Staphylococcus aureus Uncharacterized protein (SAUSA300_2209)

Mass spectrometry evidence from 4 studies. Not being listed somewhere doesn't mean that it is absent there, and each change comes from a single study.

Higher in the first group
* 6 h vs 3 h of growth — cells of Staphylococcus aureus USA300 LAC grown in TSB — 1.6x (n=4)
* 16 h vs 3 h of growth — cells of Staphylococcus aureus USA300 LAC grown in TSB — 2.6x (n=4)
* growth on bovine serum vs growth on BHI — Staphylococcus aureus JE2 (MRSA) cultures grown on agar — 2.2x (n=5)
* growth in milk vs growth on BHI — Staphylococcus aureus JE2 (MRSA) cultures grown on agar — 1.9x (n=5)

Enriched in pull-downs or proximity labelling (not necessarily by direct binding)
* PL3 probe enrichment vs DMSO, both with Staudinger ligation — probe-labelled proteins enriched from live Staphylococcus aureus USA300 TnpdxS cells — 6.7x (n=3)
* PL10 probe enrichment vs DMSO — probe-labelled proteins enriched from live Staphylococcus aureus USA300 TnpdxS cells — 12x (n=3)
* PL11 probe enrichment vs DMSO — probe-labelled proteins enriched from live Staphylococcus aureus USA300 TnpdxS cells — 71x (n=3)
* 6 µM L15 probe vs DMSO — Staphylococcus aureus USA300 Lac (JE2) cells, UV-irradiated, biotin-clicked and streptavidin-enriched — 2.1x (n=4)